Title: DG 18:1_24:6

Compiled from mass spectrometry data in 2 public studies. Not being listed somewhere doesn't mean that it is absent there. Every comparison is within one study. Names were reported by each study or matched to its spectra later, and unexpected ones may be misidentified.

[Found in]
* liver (Mus musculus) — 2 studies
* liver tumor (Mus musculus) — 1 study
* brain (Mus musculus) — 1 study